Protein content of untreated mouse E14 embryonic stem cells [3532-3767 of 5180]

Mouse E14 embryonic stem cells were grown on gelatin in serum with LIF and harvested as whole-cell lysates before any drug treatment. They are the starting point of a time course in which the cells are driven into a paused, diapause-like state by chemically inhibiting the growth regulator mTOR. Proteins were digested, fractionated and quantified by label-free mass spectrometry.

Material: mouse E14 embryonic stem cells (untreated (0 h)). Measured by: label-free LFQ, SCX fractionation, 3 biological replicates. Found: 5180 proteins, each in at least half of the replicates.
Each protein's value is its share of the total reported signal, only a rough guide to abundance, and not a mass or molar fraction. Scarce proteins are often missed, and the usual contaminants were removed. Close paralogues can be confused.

- Cxadr (Coxsackievirus and adenovirus receptor homolog)  9.2 ppm
- Scly (Selenocysteine lyase)  9.2 ppm
- Ncapg2 (Condensin-2 complex subunit G2)  9.2 ppm
- Lemd3 (Inner nuclear membrane protein Man1)  9.2 ppm
- Utp25 (U3 small nucleolar RNA-associated protein 25 homolog)  9.2 ppm
- Xpnpep3 (Xaa-Pro aminopeptidase 3)  9.1 ppm
- Map3k7 (Mitogen-activated protein kinase kinase kinase 7)  9.1 ppm
- Rab4a (Ras-related protein Rab-4A)  9.1 ppm
- Ermp1 (Endoplasmic reticulum metallopeptidase 1)  9.1 ppm
- Gm10324  9.1 ppm
- Atp6ap1 (V-type proton ATPase subunit S1)  9.1 ppm
- Cc2d1a (Coiled-coil and C2 domain-containing protein 1A)  9.1 ppm
- Tmem256 (Transmembrane protein 256)  9.1 ppm
- Itpr3 (Inositol 1,4,5-trisphosphate-gated calcium channel ITPR3)  9.1 ppm
- Gcfc2 (Intron Large complex component GCFC2)  9.1 ppm
- Timm10b (Mitochondrial import inner membrane translocase subunit Tim10 B)  9.1 ppm
- Hirip3 (HIRA-interacting protein 3)  9.1 ppm
- Amacr (Alpha-methylacyl-CoA racemase)  9.1 ppm
- Pisd (Phosphatidylserine decarboxylase proenzyme, mitochondrial)  9 ppm
- Raph1 (Ras association (RalGDS/AF-6) and pleckstrin homology domains 1)  9 ppm
- Ech1 (Delta(3,5)-Delta(2,4)-dienoyl-CoA isomerase, mitochondrial)  9 ppm
- Gm6871 (Predicted gene 6871)  9 ppm
- Scfd2 (Sec1 family domain-containing protein 2)  9 ppm
- Lamp2 (Lysosome-associated membrane glycoprotein 2)  9 ppm
- Cog5 (Conserved oligomeric Golgi complex subunit 5)  9 ppm
- Tdp2 (Tyrosyl-DNA phosphodiesterase 2)  9 ppm
- Rab11fip1 (Rab11 family-interacting protein 1)  8.9 ppm
- Mapda (N6-Methyl-AMP deaminase)  8.9 ppm
- Zfp809 (Zinc finger protein 809)  8.9 ppm
- Ccdc88c (Protein Daple)  8.9 ppm
- Lyplal1 (Lysophospholipase-like protein 1)  8.9 ppm
- Bnip1 (Vesicle transport protein SEC20)  8.9 ppm
- Dr1 (Protein Dr1)  8.9 ppm
- Marchf5 (E3 ubiquitin-protein ligase MARCHF5)  8.9 ppm
- Q922M7 (Ashwin)  8.9 ppm
- Eci2 (Enoyl-CoA delta isomerase 2)  8.9 ppm
- Tsr2 (Pre-rRNA-processing protein TSR2 homolog)  8.9 ppm
- Hspa13 (Heat shock 70 kDa protein 13)  8.9 ppm
- Ncam1 (Neural cell adhesion molecule 1)  8.9 ppm
- Dph1 (2-(3-amino-3-carboxypropyl)histidine synthase subunit 1)  8.9 ppm
- Cdc42ep4 (Cdc42 effector protein 4)  8.9 ppm
- Xrcc4 (DNA repair protein XRCC4)  8.8 ppm
- Lnpk (Endoplasmic reticulum junction formation protein lunapark)  8.8 ppm
- Usp1 (Ubiquitin carboxyl-terminal hydrolase 1)  8.8 ppm
- Exosc6 (Exosome complex component MTR3)  8.8 ppm
- Irf2bp2 (Interferon regulatory factor 2-binding protein 2)  8.8 ppm
- Hck (Tyrosine-protein kinase HCK)  8.8 ppm
- Slc12a7 (Solute carrier family 12 member 7)  8.8 ppm
- Akr1e2 (1,5-anhydro-D-fructose reductase)  8.8 ppm
- Kansl2 (KAT8 regulatory NSL complex subunit 2)  8.7 ppm
- Cetn3 (Centrin-3)  8.7 ppm
- Pex14 (Peroxisomal membrane protein PEX14)  8.7 ppm
- Ap1s1 (AP-1 complex subunit sigma-1A)  8.7 ppm
- Lama5 (Laminin subunit alpha-5)  8.7 ppm
- Mbtd1 (MBT domain-containing protein 1)  8.7 ppm
- Zranb3 (DNA annealing helicase and endonuclease ZRANB3)  8.7 ppm
- Nhlrc2 (NHL repeat-containing protein 2)  8.7 ppm
- Natd1 (Protein NATD1)  8.7 ppm
- Paox (Peroxisomal N(1)-acetyl-spermine/spermidine oxidase)  8.7 ppm
- Fth1 (Ferritin heavy chain)  8.7 ppm
- Cog2 (Conserved oligomeric Golgi complex subunit 2)  8.7 ppm
- Rtf2 (Replication termination factor 2)  8.7 ppm
- Ubl5 (Ubiquitin-like protein 5)  8.7 ppm
- Rpgr (X-linked retinitis pigmentosa GTPase regulator)  8.7 ppm
- Scarb2 (Lysosome membrane protein 2)  8.6 ppm
- Hikeshi (Protein Hikeshi)  8.6 ppm
- Spint1 (Kunitz-type protease inhibitor 1)  8.6 ppm
- Ramac (RNA guanine-N7 methyltransferase activating subunit)  8.6 ppm
- Ykt6 (Synaptobrevin homolog YKT6)  8.6 ppm
- Timm10 (Mitochondrial import inner membrane translocase subunit Tim10)  8.6 ppm
- Taok1 (Serine/threonine-protein kinase TAO1)  8.6 ppm
- Mrpl4 (Large ribosomal subunit protein uL4m)  8.6 ppm
- Med8 (Mediator of RNA polymerase II transcription subunit 8)  8.6 ppm
- Ppp1r18 (Phostensin)  8.6 ppm
- Wdr76 (WD repeat-containing protein 76)  8.6 ppm
- Scaf8 (SR-related and CTD-associated factor 8)  8.6 ppm
- Slc12a2 (Solute carrier family 12 member 2)  8.6 ppm
- Gpn3 (GPN-loop GTPase 3)  8.6 ppm
- Cpsf1 (Cleavage and polyadenylation specificity factor subunit 1)  8.5 ppm
- As3mt (Arsenite methyltransferase)  8.5 ppm
- Sqstm1 (Sequestosome-1)  8.5 ppm
- Sap30 (Histone deacetylase complex subunit SAP30)  8.5 ppm
- Ccdc186 (Coiled-coil domain-containing protein 186)  8.5 ppm
- Ska3 (SKA complex subunit 3)  8.5 ppm
- Ntan1 (Protein N-terminal asparagine amidohydrolase)  8.5 ppm
- Erlin1 (Erlin-1)  8.5 ppm
- Calb2 (Calretinin)  8.5 ppm
- Pkn1 (Serine/threonine-protein kinase N1)  8.5 ppm
- P3h1 (Prolyl 3-hydroxylase 1)  8.5 ppm
- Itsn1 (Intersectin-1)  8.5 ppm
- Srgap2 (SLIT-ROBO Rho GTPase-activating protein 2)  8.5 ppm
- Prodh (Proline dehydrogenase 1, mitochondrial)  8.5 ppm
- Sdcbp (Syntenin-1)  8.4 ppm
- Mrps18a (Large ribosomal subunit protein mL66)  8.4 ppm
- Gadd45gip1 (Large ribosomal subunit protein mL64)  8.4 ppm
- Vps52 (Vacuolar protein sorting-associated protein 52 homolog)  8.4 ppm
- Gpatch8 (G patch domain-containing protein 8)  8.4 ppm
- Prr12 (Proline-rich protein 12)  8.4 ppm
- Dhx35 (Probable ATP-dependent RNA helicase DHX35)  8.4 ppm
- Samd1 (Sterile alpha motif domain-containing protein 1)  8.4 ppm
- Rad54l (DNA repair and recombination protein RAD54-like)  8.4 ppm
- Zfp600 (Zinc finger protein 600)  8.4 ppm
- Nek9 (Serine/threonine-protein kinase Nek9)  8.4 ppm
- Cnot2 (CCR4-NOT transcription complex subunit 2)  8.4 ppm
- Tbc1d10a (TBC1 domain family member 10A)  8.4 ppm
- Etnk1 (Ethanolamine kinase 1)  8.4 ppm
- Arl8b (ADP-ribosylation factor-like protein 8B)  8.4 ppm
- Ppcdc (Phosphopantothenoylcysteine decarboxylase)  8.4 ppm
- Trim6 (Tripartite motif-containing protein 6)  8.4 ppm
- Spry4 (Protein sprouty homolog 4)  8.4 ppm
- Slc7a3 (Cationic amino acid transporter 3)  8.4 ppm
- Ttc33 (Tetratricopeptide repeat protein 33)  8.3 ppm
- Ccs (Copper chaperone for superoxide dismutase)  8.3 ppm
- Med19 (Mediator of RNA polymerase II transcription subunit 19)  8.3 ppm
- Ivd (Isovaleryl-CoA dehydrogenase, mitochondrial)  8.3 ppm
- Brcc3 (Lys-63-specific deubiquitinase BRCC36)  8.3 ppm
- Pdcd2l (Programmed cell death protein 2-like)  8.3 ppm
- Abcg2 (Broad substrate specificity ATP-binding cassette transporter ABCG2)  8.3 ppm
- Golm1 (Golgi membrane protein 1)  8.3 ppm
- Plod3 (Multifunctional procollagen lysine hydroxylase and glycosyltransferase LH3)  8.3 ppm
- Eri3 (ERI1 exoribonuclease 3)  8.2 ppm
- Ccnk (Cyclin-K)  8.2 ppm
- Gm6793 (Heterogeneous nuclear ribonucleoprotein A3)  8.2 ppm
- Nfx1 (Transcriptional repressor NF-X1)  8.2 ppm
- Rbp1 (Retinol-binding protein 1)  8.2 ppm
- Prpf18 (Pre-mRNA-splicing factor 18)  8.2 ppm
- Gpatch1 (G patch domain-containing protein 1)  8.2 ppm
- Zc2hc1a (Zinc finger C2HC domain-containing protein 1A)  8.2 ppm
- Iqcb1 (IQ calmodulin-binding motif-containing protein 1)  8.2 ppm
- Prkag1 (5'-AMP-activated protein kinase subunit gamma-1)  8.2 ppm
- Acsf2 (Medium-chain acyl-CoA ligase ACSF2, mitochondrial)  8.2 ppm
- Fkbp15 (FK506-binding protein 15)  8.1 ppm
- Mycbp2 (E3 ubiquitin-protein ligase MYCBP2)  8.1 ppm
- Fsd1 (Fibronectin type III and SPRY domain-containing protein 1)  8.1 ppm
- Mrpl58 (Large ribosomal subunit protein mL62)  8.1 ppm
- Ptpn11 (Tyrosine-protein phosphatase non-receptor type 11)  8.1 ppm
- Tsc22d1 (TSC22 domain family protein 1)  8.1 ppm
- Abitram (Protein Abitram)  8.1 ppm
- Relch (RAB11-binding protein RELCH)  8.1 ppm
- Mis18bp1 (Mis18-binding protein 1)  8.1 ppm
- Crabp1 (Cellular retinoic acid-binding protein 1)  8.1 ppm
- Fntb (Protein farnesyltransferase subunit beta)  8.1 ppm
- Hsf2bp (Heat shock factor 2-binding protein)  8.1 ppm
- Psmc3ip (Homologous-pairing protein 2 homolog)  8.1 ppm
- Vipas39 (Spermatogenesis-defective protein 39 homolog)  8.1 ppm
- Dph5 (Diphthine methyl ester synthase)  8.1 ppm
- Rbm4b/Rbm4 (RNA-binding protein 4B)  8 ppm
- Tonsl (Tonsoku-like protein)  8 ppm
- Akap8l (A-kinase anchor protein 8-like)  8 ppm
- Smg6 (Telomerase-binding protein EST1A)  8 ppm
- Hmgn5 (High mobility group nucleosome-binding domain-containing protein 5)  8 ppm
- Chek2 (Serine/threonine-protein kinase Chk2)  8 ppm
- Patl1 (Protein PAT1 homolog 1)  8 ppm
- Cdca7l (Cell division cycle-associated 7-like protein)  8 ppm
- Ears2 (Nondiscriminating glutamyl-tRNA synthetase EARS2, mitochondrial)  8 ppm
- Mocs3 (Adenylyltransferase and sulfurtransferase MOCS3)  8 ppm
- Arhgdib (Rho GDP-dissociation inhibitor 2)  8 ppm
- Fam118b (Protein FAM118B)  8 ppm
- Syce1 (Synaptonemal complex central element protein 1)  8 ppm
- Mgmt (Methylated-DNA--protein-cysteine methyltransferase)  8 ppm
- Atp1a3 (Sodium/potassium-transporting ATPase subunit alpha-3)  8 ppm
- Septin6 (Septin-6)  8 ppm
- Cep85 (Centrosomal protein of 85 kDa)  7.9 ppm
- Fam32a (Protein FAM32A)  7.9 ppm
- Ahsa2 (Activator of 90 kDa heat shock protein ATPase homolog 2)  7.9 ppm
- Ddx4 (ATP-dependent RNA helicase DDX4)  7.9 ppm
- Grk2 (Beta-adrenergic receptor kinase 1)  7.9 ppm
- Hars2 (Histidine--tRNA ligase, mitochondrial)  7.9 ppm
- Aar2 (Protein AAR2 homolog)  7.9 ppm
- Arfrp1 (ADP-ribosylation factor-related protein 1)  7.9 ppm
- Cep192 (Centrosomal protein 192)  7.9 ppm
- Map4k5 (Mitogen-activated protein kinase kinase kinase kinase 5)  7.9 ppm
- Phf10 (PHD finger protein 10)  7.9 ppm
- Wdr6 (tRNA (34-2'-O)-methyltransferase regulator WDR6)  7.9 ppm
- Ifrd1 (Interferon-related developmental regulator 1)  7.9 ppm
- Snip1 (Smad nuclear-interacting protein 1)  7.9 ppm
- Coq3 (Ubiquinone biosynthesis O-methyltransferase, mitochondrial)  7.9 ppm
- Stt3b (Dolichyl-diphosphooligosaccharide--protein glycosyltransferase subunit STT3B)  7.9 ppm
- Pus7l (Pseudouridylate synthase PUS7L)  7.8 ppm
- Golga7 (Golgin subfamily A member 7)  7.8 ppm
- Arid2 (AT-rich interactive domain-containing protein 2)  7.8 ppm
- Acad11 (Acyl-CoA dehydrogenase family member 11)  7.8 ppm
- Tbc1d23 (TBC1 domain family member 23)  7.8 ppm
- Ascc1 (Activating signal cointegrator 1 complex subunit 1)  7.8 ppm
- Mettl18 (Histidine protein methyltransferase 1 homolog)  7.8 ppm
- Chmp7 (Charged multivesicular body protein 7)  7.8 ppm
- Nsl1 (Kinetochore-associated protein NSL1 homolog)  7.8 ppm
- Med16 (Mediator of RNA polymerase II transcription subunit 16)  7.8 ppm
- Spast (Spastin)  7.8 ppm
- Washc4 (WASH complex subunit 4)  7.8 ppm
- Carhsp1 (Calcium-regulated heat stable protein 1)  7.8 ppm
- Asf1a (Histone chaperone ASF1A)  7.8 ppm
- Niban1 (Protein Niban 1)  7.8 ppm
- Nectin2 (Nectin-2)  7.8 ppm
- Adgre5 (Adhesion G protein-coupled receptor E5)  7.8 ppm
- Ldah (Lipid droplet-associated hydrolase)  7.7 ppm
- Lpcat1 (Lysophosphatidylcholine acyltransferase 1)  7.7 ppm
- Coro7 (Coronin-7)  7.7 ppm
- Paip1 (Polyadenylate-binding protein-interacting protein 1)  7.7 ppm
- Map2k3 (Dual specificity mitogen-activated protein kinase kinase 3)  7.7 ppm
- Msantd2 (Myb/SANT-like DNA-binding domain-containing protein 2)  7.7 ppm
- Derpc (Decreased expression in renal and prostate cancer protein)  7.7 ppm
- Dgke (Diacylglycerol kinase epsilon)  7.7 ppm
- Phf21a (PHD finger protein 21A)  7.7 ppm
- Pcca (Propionyl-CoA carboxylase alpha chain, mitochondrial)  7.7 ppm
- Pdcl (Phosducin-like protein)  7.7 ppm
- Q3TQI7 (Splicing factor C9orf78 homolog)  7.7 ppm
- Mark3 (MAP/microtubule affinity-regulating kinase 3)  7.7 ppm
- Gng5 (Guanine nucleotide-binding protein G(I)/G(S)/G(O) subunit gamma-5)  7.7 ppm
- Wdr47 (WD repeat-containing protein 47)  7.7 ppm
- Mia2 (Melanoma inhibitory activity protein 2)  7.6 ppm
- Odf2 (Outer dense fiber protein 2)  7.6 ppm
- Ark2n (Protein ARK2N)  7.6 ppm
- Dag1 (Dystroglycan 1)  7.6 ppm
- Nepro (Nucleolus and neural progenitor protein)  7.6 ppm
- Fndc3a (Fibronectin type-III domain-containing protein 3A)  7.6 ppm
- Usp37 (Ubiquitin carboxyl-terminal hydrolase 37)  7.6 ppm
- Dmxl1 (DmX-like protein 1)  7.6 ppm
- Atxn7l3b (Ataxin-7-like protein 3B)  7.6 ppm
- Akap9 (A-kinase anchor protein 9)  7.6 ppm
- Mrps11 (Small ribosomal subunit protein uS11m)  7.6 ppm
- Prmt9 (Protein arginine N-methyltransferase 9)  7.6 ppm
- Ogfod1 (Prolyl 3-hydroxylase OGFOD1)  7.6 ppm
- Atad2b (ATPase family, AAA domain containing 2B)  7.6 ppm
- Gpbp1 (Vasculin)  7.6 ppm
- Rnf214 (RING finger protein 214)  7.6 ppm
- Mcl1 (Induced myeloid leukemia cell differentiation protein Mcl-1 homolog)  7.5 ppm
- Ankrd28 (Serine/threonine-protein phosphatase 6 regulatory ankyrin repeat subunit A)  7.5 ppm
- Spryd4 (SPRY domain-containing protein 4)  7.5 ppm
- Nt5c3a (Cytosolic 5'-nucleotidase 3A)  7.5 ppm
- Sorbs1 (Sorbin and SH3 domain-containing protein 1)  7.5 ppm
- Glb1 (Beta-galactosidase)  7.5 ppm
- Fam83h (Protein FAM83H)  7.5 ppm
- Bcl2l13 (Bcl-2-like protein 13)  7.5 ppm
- Grhl2 (Grainyhead-like protein 2 homolog)  7.5 ppm
- Rpap2 (Putative RNA polymerase II subunit B1 CTD phosphatase Rpap2)  7.5 ppm